Gallus gallus EEF1D Eukaryotic translation elongation factor 1 delta [A0A1D5PPL7]

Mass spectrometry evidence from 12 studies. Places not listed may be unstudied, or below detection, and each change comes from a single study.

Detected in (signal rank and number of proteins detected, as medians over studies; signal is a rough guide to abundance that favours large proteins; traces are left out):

midbrain; rank 150 of 5800 (1 study)
brain; rank 170 of 6300 (1 study)
skeletal muscle; rank 88 of 1000 (1 study)
liver; rank 170 of 3300 (2 studies, 130 to 210)
DT40 cells; rank 240 of 4100 (1 study)
bursa of Fabricius (Gallus gallus with Reticuloendotheliosis virus); rank 330 of 5600 (1 study)
embryonic fibroblasts; rank 390 of 2300 (1 study)
breast muscle; rank 420 of 1300 (1 study)

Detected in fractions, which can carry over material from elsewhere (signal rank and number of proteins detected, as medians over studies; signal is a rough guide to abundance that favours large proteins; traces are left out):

pectoralis major muscle, sarcoplasmic reticulum; rank 420 of 1700 (1 study)
DT40 cells, chromatin; rank 1100 of 4200 (1 study)

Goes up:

day 15 vs day 1 of chondrogenic culture — chondrogenic micromass cultures from chicken embryonic limb bud chondroprogenitor cells — 1.6x (n=3)

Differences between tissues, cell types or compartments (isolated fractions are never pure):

migrasomes (trypsin) vs cell body — Gallus gallus embryo cells — 1.5x lower (n=2)

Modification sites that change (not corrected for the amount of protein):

S148 phosphorylation (A0A1D5PPL7): cold storage at 16 °C for 1 day vs fresh — chicken embryos (blastoderm) — 2x lower (n=3)
S148 phosphorylation (A0A1D5PPL7): diapause (cold storage at 16 °C for about a week) vs fresh — chicken embryos (blastoderm) — 2.4x lower (n=3)
S148 phosphorylation (A0A1D5PPL7): 4 h incubation at 37.8 °C vs diapause — chicken embryos (blastoderm) — 2.1x higher (n=3)